**cyaB CyaB in Pseudomonas aeruginosa [Q9HZ23]**

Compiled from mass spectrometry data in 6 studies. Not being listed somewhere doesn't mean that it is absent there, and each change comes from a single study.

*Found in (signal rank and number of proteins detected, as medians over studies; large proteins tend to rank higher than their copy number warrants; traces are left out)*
* cultured cells  rank 2200 of 3900 (3 studies, 1700 to 2800)
* cultured cells (Pseudomonas aeruginosa with Pseudomonas phage WCHPA-P1)  rank 2100 of 3400 (1 study)

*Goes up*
* oxaborole-resistant mutant 7 vs wild type — Pseudomonas aeruginosa cultured in LB medium to early stationary phase — quantified only in Mutant 7 (n=4)
* oxaborole-resistant mutant 10 vs wild type — Pseudomonas aeruginosa cultured in LB medium to early stationary phase — quantified only in Mutant 10 (n=4)
* oxaborole-resistant mutant 11 vs wild type — Pseudomonas aeruginosa cultured in LB medium to early stationary phase — quantified only in Mutant 11 (n=4)
* nutrient-replete growth vs 48 h nitrogen starvation — Pseudomonas aeruginosa UCBPP-PA14 cells in MOPS minimal medium — 4.3× (n=4)